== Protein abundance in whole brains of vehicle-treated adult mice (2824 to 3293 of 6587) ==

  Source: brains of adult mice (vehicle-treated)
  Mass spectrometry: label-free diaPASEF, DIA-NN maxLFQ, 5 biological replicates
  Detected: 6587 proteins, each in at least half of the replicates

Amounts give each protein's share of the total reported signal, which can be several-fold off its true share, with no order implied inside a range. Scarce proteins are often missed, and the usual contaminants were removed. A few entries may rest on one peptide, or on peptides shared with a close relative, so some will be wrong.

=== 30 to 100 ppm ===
  Abcc1
  Abhd16a
  Abl2
  Acan
  Acin1
  Acot8
  Acp6
  Acsl1
  Acsl5
  Adam11
  Adcy1
  Adgrb2
  Afdn
  Ak2
  Akt2
  Aldh3a2
  Amdhd2
  Ankrd13d
  Ap1s1
  Araf/Braf/Raf1
  Arhgap39
  Arhgef11
  Arih2
  Arl15
  Armc10
  Arpc1b
  Arpin
  Asphd2
  Atg5
  Atg9a
  Atxn2
  Bag1
  Bbs9
  Bcap29
  Bcl2l13
  Birc6
  Bmerb1
  Bmpr2
  Borcs5
  Btbd8
  Bzw1
  C1qb
  C9orf72
  Calcoco1
  Camlg
  Carm1
  Cbarp
  Ccar1
  Ccdc6
  Ccdc88a
  Ccdc93
  Ccm2
  Ccnyl1
  Cd38
  Cda
  Cdk17
  Chchd2
  Chmp3
  Ciao1
  Cirbp
  Cisd3
  Cit
  Ckap4
  Clip3
  Clptm1
  Cmtr1
  Cnga2
  Cnn2/Cnn3
  Cnot11
  Cnot7
  Cntn4
  Commd2
  Cope
  Coq3
  Cox4i1
  Cpm
  Cpox
  Cpsf6
  Cpt2
  Csdc2
  Csnk1d
  Csnk1g3
  Cspg4
  Ctif
  Cyld
  Daam1
  Daam2/Daam1
  Dars2
  Ddhd1
  Ddx42
  Dgkz
  Dhx30
  Dhx36
  Diaph2
  Dip2a
  Dkk3
  Dlgap1
  Dlgap3
  Dmd
  Dmwd
  Dnah8
  Dnaja4
  Dnajb2
  Dnajc3
  Dnal1
  Doc2a
  Dolk
  Dpp8
  Dpp9
  Dtymk
  Dynlt3
  Ears2
  Eefsec
  Egln1
  Eif2b1
  Eif2b3
  Eif5a2
  Elac2
  Elfn2
  Elmod1
  Elp1
  Emc1
  Emc2
  Emd
  Endog
  Entpd2
  Eps15
  Erbin
  Ercc4
  Exoc5
  Exoc6b
  Fam120c
  Fam136a
  Fam169a
  Fbxl15
  Fbxo22
  Fbxo6
  Fkbp5
  Flii
  Fmn2
  Fn3k
  Frmd4a
  Gabrb2
  Gadd45gip1
  Gal3st4
  Garnl3
  Gatb
  Gcat
  Gcdh
  Gdap1
  Get1
  Gfap
  Gfer
  Gid8
  Gipc2
  Gja1
  Gla
  Glmn
  Glrx2
  Gnai3
  Gng5
  Gnpda1
  Golga7
  Gpc1
  Gsdme
  Gtf2h2
  Gtf3c3
  Gys1
  Hbq1b
  Hcfc1
  Hdac11
  Hdac4/Hdac5
  Hdhd5
  Hemk2
  Herc4
  Hmga1
  Hmgcs1
  Hmgcs2
  Hnmt
  Hnrnph3
  Hs1bp3
  Hspb1
  Hspbp1
  Htra2
  Iba57
  Ica1
  Igbp1
  Impdh1
  Inpp5a
  Inpp5j
  Ipo4
  Iqcb1
  Iqgap1
  Iqgap2
  Irf2bpl
  iRT-fusion-cRAP, iRT_Fusion
  Isca1
  Islr2
  Itm2b
  Jakmip3
  Kcna4
  Kcnj10
  Kcnj3
  Kctd16
  Kctd8
  Kif1b
  Kif27/Kif21b/Kif21a
  Kif3c/Kif3b
  Kif5a
  Kyat3
  Lactb
  Lamp1
  Lamp2
  Lclat1
  Letm1
  Lhpp
  Lipt2
  Lrfn5
  Lrrc59
  Lrrc8c
  Lsm1
  Lysmd2
  Magoh/Magohb
  Map2k7
  Mboat7
  Mcat
  Mcu
  Mical3
  Mif4gd
  Mlf2
  Mlst8
  Mocs3
  Mrpl19
  Mrpl22
  Mrpl39
  Mrpl45
  Mrpl48
  Mrps14
  Mrps17
  Mrps2
  Mrps23
  Mtres1
  Mtx3
  Mvb12b
  Mvk
  Myadm
  Mybbp1a
  Myo6
  Nanp
  Napepld
  Nasp
  Nav1
  Nck1
  Ncoa7
  Ndufaf5
  Ndufb4
  Ndufb7
  Nfkb1
  Nipbl
  Nomo1
  Npepl1
  Nptx2
  Nt5c3a
  Ntmt1
  Ntrk3
  Nudt10/Nudt11
  Nudt7
  Nudt9
  Nup133
  Nup93
  Ogfr
  Opalin
  Opcml
  Orm2/Orm1
  Osbpl7
  Ostf1
  Pag1
  Parg
  Pcbd1
  Pcdh17
  Pcdhgc5
  Pde4b
  Pdxdc1
  Pdzd8
  Pex11b
  Pex14
  Pgrmc2
  Phax
  Phkb
  Phospho1
  Pi4k2a
  Pik3c3
  Pik3r1
  Pik3r2
  Pip5k1a
  Pkn1
  Plcb3
  Plcb4
  Plpp6
  Plppr2
  Plppr3
  Plxnc1
  Pmm2
  Pnn
  Pofut1
  Poldip2
  Polr2a
  Ppfia2
  Ppfia4
  Ppil1
  Ppp1r9a
  Ppp2r1b
  Ppp4r3a
  Prkag1
  Prkag2
  Prmt7
  Prodh
  Prp4k
  Prpf31
  Prr36
  Ptcd3
  Ptp4a2/Ptp4a1
  Ptprd
  Ptpre
  Q9D9H8, Mitochondrial protein C2orf69 homolog
  Rab11fip5
  Rab12
  Rab23
  Rab27b
  Rab4a
  Ralb
  Ralgapa1
  Ranbp9
  Rasgrp2
  Raver1
  Rbbp7
  Rbm12
  Rcan1
  Reps1
  Rims3
  Rmc1
  Rpl34
  Rpl36
  Rpl37a
  Rpl39
  Rragb/Rraga
  Rundc3a
  Rwdd1
  Ryr3/Ryr2
  Samhd1
  Sap18
  Sardh
  Sbf2
  Scg3
  Scn2a
  Scoc
  Sdhaf1
  Sec62
  Seh1l
  Sema7a
  Serpina3n
  Sf3a3
  Sf3b1
  Sgtb
  Sh2d5
  Shank1
  Shc3
  Shfl
  Shoc2
  Slc12a2
  Slc12a9
  Slc25a18
  Slc38a3
  Slc6a3
  Slc7a14
  Slirp
  Smad1/Smad5/Smad2/…
  Smc1a
  Smcr8
  Smpd1
  Smu1
  Snrnp40
  Snrpg
  Snu13
  Snupn
  Snx18
  Snx7
  Sod3
  Spcs2
  Spock1
  Spryd7
  Sptbn4
  Srp72
  Srpk1
  Srrt
  Srsf6/Srsf4
  Ssr4
  Stard7
  Stard8
  Stat1
  Strip1
  Strip2
  Stx16
  Surf4
  Sycp1
  Sypl1
  Taok1
  Tbcc
  Tbcd
  Tbcel
  Tcaf1
  Tcea1
  Tcof1
  Tfrc
  Thumpd1
  Tiam1
  Timm9
  Tjp1
  Tk2
  Tkfc
  Tmco1
  Tmed4
  Tmem263
  Tmx1
  Tnpo2
  Tomm70
  Tp53bp1
  Trappc10
  Trmt112
  Trpv2
  Tsc1
  Tsc2
  Tsr2
  Tstd3
  Ttbk1
  Ttc9b
  Tubg1
  Tubgcp3
  U2surp
  Ube2d3/Ube2d2b
  Ube4a
  Ublcp1
  Ubr1
  Uckl1
  Umps
  Usp19
  Usp24
  Usp32
  Usp35
  Usp4
  Usp47
  Vac14
  Vasp
  Vps11
  Vps8
  Washc1
  Wdr20
  Wdr77
  Wdr82
  Wdr91
  Wnk2
  Xdh
  Xpnpep3
  Yjefn3
  Zdhhc17
  Zfyve1
  Zhx3
  Zmym3
  Znf428
  Zzef1